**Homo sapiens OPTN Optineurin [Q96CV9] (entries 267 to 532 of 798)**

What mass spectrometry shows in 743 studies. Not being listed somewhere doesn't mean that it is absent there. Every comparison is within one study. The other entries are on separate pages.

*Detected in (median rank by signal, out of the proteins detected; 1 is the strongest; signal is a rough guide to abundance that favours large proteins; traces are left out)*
- infrarenal aorta | #1500 of 2300 (1 study)
- aortic endothelial cells | #2500 of 6100 (2 studies, 1300 to 3700)
- A1847 cells | #2100 of 4400 (1 study)
- placenta barrier model | #2700 of 7000 (1 study)
- HFF-1 cells | #2200 of 4700 (4 studies, 1400 to 2700)
- iPSC-derived astrocytes | #2600 of 6900 (3 studies, 2300 to 3800)
- organotypic epidermis | #2600 of 6700 (1 study)
- PANC-1 and stellate cell co-culture | #1500 of 2200 (1 study)
- kidney | #2200 of 4500 (3 studies, 800 to 2700)
- GAMG cells | #2700 of 7000 (2 studies, 1900 to 3500)
- NB1 cells | #2900 of 8300 (2 studies, 1300 to 4600)
- Huh7 cells (Homo sapiens with SARS coronavirus) | #2600 of 6500 (1 study)
- liver endothelial cells | #3000 of 8400 (1 study)
- metastatic pancreatic ductal adenocarcinoma tumor | #2700 of 7000 (1 study)
- MIA PaCa-2 cells | #2500 of 6100 (6 studies, 1700 to 3900)
- HPNE cells | #2300 of 4900 (1 study)
- subcutaneous adipose tissue | #2200 of 4800 (2 studies, 1900 to 2600)
- AMO-1 cells | #2400 of 5300 (1 study)
- endothelial colony forming cells | #3000 of 8300 (1 study)
- cytotrophoblast progenitor cells | #1800 of 2900 (1 study)
- dentate gyrus | #2300 of 4900 (1 study)
- bone marrow mesenchymal progenitor cells | #1900 of 3500 (1 study)
- KCNR cells | #3100 of 8700 (1 study)
- keratinocytes | #2100 of 4100 (6 studies, 840 to 2800)
- cerebellum | #2000 of 3700 (2 studies, 1600 to 2400)
- myotubes | #2300 of 4800 (1 study)
- temporal lobe | #2000 of 3800 (1 study)
- aortic valve | #2100 of 3800 (1 study)
- cortical organoids | #2300 of 4900 (3 studies, 1700 to 2400)
- DKFZ-BT66 cells | #2500 of 5700 (1 study)
- cholangiocytes | #2900 of 7500 (1 study)
- interventricular septum | #2500 of 5400 (1 study)
- trophectoderm stem cells | #1800 of 3000 (1 study)
- Capan-2 cells | #2400 of 4900 (1 study)
- gingival crevicular fluid (Homo sapiens with microbial community) | #1700 of 2500 (1 study)
- glioblastoma tumor | #1900 of 3100 (1 study)
- podocytes | #1700 of 2700 (2 studies, 1500 to 2000)
- Huh7 cells (Homo sapiens with MERS coronavirus) | #2800 of 6900 (1 study)
- cardiac organoids | #2800 of 6600 (1 study)
- blood outgrowth endothelial cells | #3100 of 8300 (1 study)
- Ishikawa cells | #2800 of 6800 (1 study)
- monocytes | #2100 of 3900 (1 study)
- CD4+ CAR-T cells | #2400 of 5100 (1 study)
- bone marrow stromal cells | #1800 of 2800 (2 studies, 950 to 2700)
- IMR-90 cells | #3000 of 7500 (1 study)
- olfactory bulb | #1900 of 3000 (2 studies, 1500 to 2300)
- Patu-T cells | #1800 of 2800 (1 study)
- AGS cells | #2500 of 5300 (3 studies, 2400 to 3300)
- OPM-2 cells | #3100 of 8100 (1 study)
- colon | #2300 of 4400 (5 studies, 1200 to 2700)
- HEK293 Flp-In cells | #3200 of 8400 (1 study)
- right ventricle myocardium | #1800 of 2600 (1 study)
- A549 cells | #2900 of 6900 (19 studies, middle half 1900 to 3700)
- MAST109 cells | #3300 of 8700 (1 study)
- KG-1a cells | #2700 of 6000 (1 study)
- cardiac endothelial cells | #3200 of 8400 (1 study)
- articular chondrocytes | #3000 of 7200 (1 study)
- UPMM2 cells | #1900 of 3000 (1 study)
- CHME3 cells | #2200 of 3800 (1 study)
- HMEC-1 cells | #2100 of 3300 (1 study)
- Mast97 cells | #3300 of 8700 (1 study)
- colon goblet cells | #2900 of 6800 (1 study)
- vertebra | #2700 of 5700 (1 study)
- PNT1A cells | #2600 of 5300 (1 study)
- jejunal mucosa | #2900 of 6400 (1 study)
- monocyte-derived mature dendritic cells (Homo sapiens with Human alphaherpesvirus 2) | #2300 of 3900 (1 study)
- ovarian tumor | #3100 of 7300 (3 studies, 2400 to 3100)
- stem cell-derived cardiomyocyte aggregates | #2300 of 4000 (1 study)
- intestinal epithelial cell monolayers | #2700 of 5500 (1 study)
- cerebral organoids | #2900 of 6500 (6 studies, 1300 to 4500)
- BT-20 cells | #3300 of 8100 (1 study)
- hepatocytes | #2600 of 5100 (3 studies, 2500 to 3100)
- iPSC-derived cortical neurons | #2500 of 4600 (1 study)
- liver | #2600 of 5100 (9 studies, middle half 2500 to 2900)
- brain microvascular endothelial cells | #2600 of 4900 (5 studies, 1400 to 2800)
- nasal mucosa | #2300 of 4000 (1 study)
- U-87 MG cells | #3300 of 7900 (2 studies, 2800 to 3800)
- SiHa cells (Homo sapiens with Human papillomavirus type 16) | #2300 of 3900 (1 study)
- Ewing sarcoma cells | #3200 of 7300 (1 study)
- Huh7 cells (Homo sapiens with Severe acute respiratory syndrome coronavirus 2) | #2800 of 5900 (2 studies, 2100 to 3600)
- MDA-MB-468 cells | #3000 of 6700 (3 studies, 2300 to 4700)
- lung tumor | #2800 of 5800 (2 studies, 2500 to 3200)
- adipocytes | #2100 of 3000 (1 study)
- MFM223 and MDA-MB-231 cells | #3100 of 6900 (1 study)
- hepatocyte spheroids | #2200 of 3400 (2 studies, 1900 to 2500)
- pancreatic islets | #2700 of 5200 (2 studies, 1800 to 3600)
- adrenal gland | #3100 of 6900 (2 studies, 3100 to 3200)
- A549 cells (Homo sapiens with Simian adenovirus Y25 with Severe acute respiratory syndrome coronavirus 2) | #3000 of 6400 (1 study)
- CD8+ CAR-T cells | #3000 of 6400 (1 study)
- olfactory mucosa | #2200 of 3300 (1 study)
- HCCLM3 cells | #2900 of 5800 (1 study)
- colon mucosa | #2600 of 4600 (2 studies, 2400 to 2700)
- oral squamous cell carcinoma | #2600 of 4600 (1 study)
- HT-1080 cells | #3200 of 6900 (2 studies, 2700 to 3700)
- SK-MEL-28 cells | #4000 of 11000 (1 study)
- SK-BR-3 cells | #2900 of 5600 (1 study)
- 451Lu cells | #2400 of 4000 (1 study)
- BeWo b30 cells | #2200 of 3300 (1 study)
- SCC13 cells | #2600 of 4400 (1 study)
- AC16 cells | #3100 of 6500 (2 studies, 2400 to 3800)
- BT-474 cells | #2800 of 5200 (2 studies, 2500 to 3100)
- blood | #2300 of 3400 (1 study)
- melanoma | #3300 of 7300 (3 studies, 3100 to 4500)
- lung endothelial cells | #3600 of 8500 (1 study)
- tonsil | #2700 of 5000 (1 study)
- liver metastasis | #3300 of 7000 (1 study)
- KM12L4a cells | #2900 of 5600 (1 study)
- breast | #3200 of 6600 (2 studies, 2700 to 3600)
- DLD-1 cells | #3700 of 8900 (3 studies, 3000 to 5000)
- U2OS cells | #3200 of 6700 (10 studies, middle half 2700 to 3300)
- PANC-1 cells | #3300 of 7200 (4 studies, 2300 to 4100)
- heart | #2600 of 4300 (2 studies, 2300 to 3000)
- SK-HEP-1 cells | #2400 of 3600 (1 study)
- proximal tubular epithelial cells | #3200 of 6400 (1 study)
- lentoid bodies | #3700 of 8700 (1 study)
- A549-ACE2 cells (Homo sapiens with Severe acute respiratory syndrome-related coronavirus) | #3000 of 5700 (1 study)
- high-grade glioma | #2700 of 4600 (1 study)
- NCI-H1975 cells | #3600 of 7900 (1 study)
- A431 cells | #3600 of 7900 (3 studies, 2400 to 5200)
- EGI-1 cells | #3100 of 5800 (1 study)
- MD55A3 cells | #3500 of 7700 (1 study)
- U1 cells (Homo sapiens with Human immunodeficiency virus 1) | #3200 of 6400 (1 study)
- GSC456 glioblastoma stem cells | #3400 of 7000 (1 study)
- brainstem | #2600 of 4000 (1 study)
- K562 cells | #3400 of 7000 (7 studies, 2500 to 4600)
- MEG-01 cells | #3500 of 7300 (2 studies, 2400 to 4600)
- ileum | #2400 of 3500 (1 study)
- kidney endothelial cells | #3800 of 8500 (1 study)
- TT cells | #3800 of 8100 (1 study)
- vertebra bone marrow | #3100 of 5400 (1 study)
- skin organoid epidermis | #3500 of 7100 (1 study)
- jejunal enterocytes | #3300 of 6200 (1 study)
- occipital artery | #2700 of 4200 (1 study)
- SW480 cells | #3800 of 7900 (5 studies, 2600 to 4100)
- myocardium | #3300 of 6000 (1 study)
- neural progenitor cells | #3200 of 5700 (1 study)
- occipital cortex | #2600 of 3800 (1 study)
- pelvis | #3200 of 5400 (1 study)
- iPSC-derived midbrain dopaminergic neurons | #3500 of 6800 (2 studies, 2300 to 4700)
- urinary bladder | #2900 of 4600 (1 study)
- sperm | #3000 of 5000 (3 studies, 1000 to 3900)
- U937 cells | #3400 of 6400 (3 studies, 750 to 4400)
- skull | #3100 of 5100 (1 study)
- pancreatic duct-like organoids | #3100 of 5200 (2 studies, 2600 to 3600)
- tumor pericytes | #3200 of 5600 (1 study)
- KURAMOCHI cells | #3100 of 5100 (1 study)
- aortic smooth muscle cells | #3100 of 5300 (1 study)
- Jurkat cells | #3500 of 6500 (3 studies, 2500 to 4300)
- telencephalic organoids | #3300 of 5900 (1 study)
- intestinal organoid monolayers (Homo sapiens with microbial community) | #3500 of 6300 (1 study)
- LPS141 cells | #4000 of 8200 (1 study)
- HCC1937 cells | #2800 of 4100 (1 study)
- temporal artery | #2800 of 4200 (1 study)
- MCF10A cells | #3700 of 7300 (4 studies, 1900 to 4000)
- SK-MEL-239 cells | #3000 of 4700 (1 study)
- HEK293T cells | #3800 of 7400 (8 studies, middle half 3200 to 4400)
- HepG2 cells | #3200 of 5100 (6 studies, 1800 to 6000)
- trophectoderm-like cells | #4200 of 8600 (1 study)
- SW620 cells | #3800 of 7300 (2 studies, 3800 to 3900)
- ovarian carcinoma | #3000 of 4400 (1 study)
- 293T cells | #3900 of 7600 (1 study)
- Calu-3 cells | #3900 of 7400 (2 studies, 2700 to 5000)
- U251 cells | #3000 of 4400 (2 studies, 2500 to 3500)
- pancreas | #3600 of 6300 (2 studies, 3400 to 3700)
- 293T cells (Homo sapiens with Severe acute respiratory syndrome coronavirus 2) | #3900 of 7600 (1 study)
- Huh7 cells | #4000 of 7900 (6 studies, 2800 to 5700)
- SK-MEL-2 cells | #4100 of 8000 (1 study)
- pancreatic stroma | #3300 of 5300 (1 study)
- skin tumor | #3700 of 6500 (1 study)
- skull bone marrow | #3000 of 4300 (1 study)
- brain endothelial cells | #4200 of 8500 (1 study)
- SCaBER cells | #3400 of 5400 (1 study)
- RPMI-8226 cells | #3600 of 6200 (2 studies, 2600 to 4600)
- mobilized peripheral blood CD34+ cells | #4200 of 8300 (1 study)
- breast tumor | #3200 of 4900 (3 studies, 2000 to 3200)
- HPAF-II cells | #3300 of 4900 (1 study)
- HEK293 cells | #4200 of 8100 (9 studies, middle half 3200 to 5100)
- THP-1 macrophages (Homo sapiens with Vaccinia virus) | #4000 of 7200 (1 study)
- HMC3 cells | #4200 of 8200 (1 study)
- umbilical vein endothelial cells | #3600 of 5900 (3 studies, 2300 to 3700)
- SH-SY5Y cells | #4400 of 8700 (7 studies, 3000 to 6500)
- transplanted colon organoids | #3200 of 4700 (1 study)
- differentiated neural progenitor cells | #3700 of 5900 (1 study)
- colon organoids | #4100 of 7500 (1 study)
- VL-17A cells | #3800 of 6100 (1 study)
- cultured cancer cells | #4400 of 8300 (1 study)
- OVSAHO cells | #3400 of 5000 (1 study)
- 1321N1 cells | #5000 of 11000 (1 study)
- NCI-H292 cells | #3700 of 6000 (1 study)
- pelvis bone marrow | #3600 of 5500 (1 study)
- Ramos cells | #3900 of 6600 (1 study)
- SK-MEL-147 cells | #4500 of 8000 (1 study)
- EBC-1 cells | #4200 of 7100 (1 study)
- exocrine pancreas | #4100 of 6700 (1 study)
- NCI-H1568 cells | #4300 of 7200 (1 study)
- A375 cells | #4600 of 8100 (3 studies, 2500 to 5500)
- MOLT-4 cells | #4000 of 6100 (1 study)
- HAP1 cells | #4400 of 7400 (4 studies, 3200 to 4800)
- iPSC-derived cardiomyocytes | #4200 of 6500 (1 study)
- LP-1 cells | #4700 of 8100 (1 study)
- MV4-11 cells | #4600 of 7700 (2 studies, 4100 to 5000)
- SD-1 cells | #4000 of 5700 (1 study)
- pancreatic cancer cells | #4400 of 7000 (2 studies, 3600 to 5200)
- H460 cells | #4300 of 6500 (1 study)
- SK-N-BE(2) cells | #4700 of 7600 (1 study)
- LNCaP AI cells | #4400 of 6700 (1 study)
- KM12C cells | #4500 of 6800 (1 study)
- KM12SM cells | #4600 of 6700 (1 study)
- HCT116 cells | #4900 of 7600 (6 studies, 3400 to 5900)
- PC-3 cells | #4900 of 7500 (3 studies, 1400 to 5700)
- OECM-1 cells | #4600 of 6700 (1 study)
- LS180 cells | #5900 of 11000 (1 study)
- GP2d cells | #4600 of 6700 (1 study)
- SEM cells | #5200 of 8100 (1 study)
- gastric cancer cell lines | #5000 of 7500 (1 study)
- Flp-In T-REx 293 cells | #5300 of 8300 (1 study)
- PSN1 cells | #5500 of 8900 (1 study)
- iPSC-derived macrophages | #5600 of 9100 (1 study)
- HT-29 cells | #5600 of 9100 (3 studies, 2200 to 6000)
- medulloblastoma | #5000 of 7200 (1 study)
- NCI-H660 cells | #5900 of 9500 (1 study)
- EA.hy926 cells | #5400 of 7900 (2 studies, 4600 to 6300)
- Merkel cell carcinoma xenograft tumor (Homo sapiens with Mus musculus) | #6600 of 11000 (1 study)
- T-REx-293 cells | #6100 of 8900 (1 study)

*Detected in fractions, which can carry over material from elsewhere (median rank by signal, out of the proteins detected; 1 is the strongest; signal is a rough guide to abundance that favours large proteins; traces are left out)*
- brain, sarkosyl-insoluble fraction | #160 of 2500 (1 study)
- fibroblasts, cytosol | #360 of 6100 (1 study)
- fibroblasts, cytosol (Homo sapiens with Murine respirovirus) | #380 of 5900 (1 study)
- cerebral cortex, synaptoneurosomes | #690 of 5400 (1 study)
- spinal cord, synaptoneurosomes | #860 of 5500 (1 study)
- vascular smooth muscle cells, extracellular vesicles | #770 of 3900 (1 study)
- frontal cortex, sarkosyl-insoluble fraction | #600 of 2100 (1 study)
- HBEC34-KT cells, culture medium | #1000 of 5000 (1 study)
- angular gyrus, sarkosyl-insoluble fraction | #1300 of 7500 (1 study)
- MDA-MB-231 cells, cytosol | #1100 of 4200 (1 study)
- hippocampus, lysis buffer extract | #1100 of 4300 (1 study)
- Jurkat cells, extracellular vesicles | #1200 of 4600 (1 study)
- cerebral cortex, microvessels | #1400 of 6100 (1 study)
- brain white matter, myelin | #1400 of 4600 (1 study)
- LS1034 cells, culture medium | #1600 of 5700 (1 study)
- engineered vascular tissue, soluble extract | #1900 of 8100 (1 study)
- IMR-90 cells, soluble fraction | #2000 of 7100 (1 study)
- engineered vascular tissue, ECM-enriched extract (guanidine) | #2200 of 7800 (1 study)

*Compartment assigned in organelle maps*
- cytosol | U2OS cells, Flp-In 293 cells, HFFF2 cells, HEK293 cells, SGBS adipocytes, SGBS preadipocytes, iNeurons, iPSC-CMs, A549 cells
- cytoplasm | MRC-5 cells, fibroblasts, liver

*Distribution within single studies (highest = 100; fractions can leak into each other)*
- pleura cancer cell lines 100, kidney cancer cell lines 95, urinary tract cancer cells 58, thyroid cancer cells 56, down to endometrium cancer cell lines 28
- HCC1187 cells 100, BT-549 cells 54, HCC70 cells 35, HCC1937 cells 26, down to LCC2 cells 13
- BT-549 cells 100, MDA-MB-231 cells 93, HCC1937 cells 89, MDA-MB-468 cells 45, down to MDA-MB-453 cells 29
- hepatic stellate cells 100, liver sinusoidal endothelial cells 52, hepatocytes 10, Kupffer cells 4
- foreskin fibroblasts 100, embryoid bodies 17, induced pluripotent stem cells 11
- RKO cells 100, induced pluripotent stem cells 55, HT-29 cells 55
- foreskin fibroblasts 100, embryoid bodies 30, embryonic stem cells 20
- foreskin fibroblasts 100, embryoid bodies 54, embryonic stem cells 29
- OCI-AML3 cells 100, KG-1a cells 80, PLB-985 cells 41, SD-1 cells 32, down to U-937 cells 10
- RPMI-7951 cells 100, G-361 cells 67, SK-MEL-1 cells 62, SK-MEL-3 cells 52, down to SH-4 cells 28
- TALL-104 cells 100, CCRF-HSB-2 cells 45, CCRF-SB cells 42, COG-LL-355h cells 38, down to 697 cells 8
- COR-L24 cells 100, TT cells 26, KYSE-270 cells 4, SU.86.86 cells 2
- RPE1 cells 100, U2OS cells 55, HEK293T cells 16, HCT116 cells 15
- SNU-387 cells 100, PH5CH hepatocytes 32, HLF cells 26, HLE cells 26, down to HepG2 cells 3
- BLM cells 100, NCI-H2030 cells 97, A431 cells 53, NCI-H1975 cells 51, down to K562 cells 12
- cancer-associated fibroblasts culture medium 100, colorectal cancer cell lines culture medium 81, lung cancer cell lines culture medium 53, pancreatic cancer cell lines culture medium 42
- AsPC-1 cells 100, SW1990 cells 98, PANC-1 cells 84, Panc 10.05 cells 81, down to HPAC cells 22
- SNU-387 cells 100, PH5CH cells 32, PH5CM-LTb1 cells 27, HLF cells 26, down to HepG2 cells 3
- pancreatic stellate cells 100, PANC-1 and stellate cell co-culture 38, PANC-1 cells 28
- reticulocytes 100, bone marrow reticulocytes 64, red blood cells 12

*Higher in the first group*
- vemurafenib (24 h) vs untreated [human A375 melanoma cells]: 2.3-fold (n=3)
- gefitinib (48 h) vs untreated, both with control siRNA [human A431 epidermoid carcinoma cells]: 1.3-fold (n=3)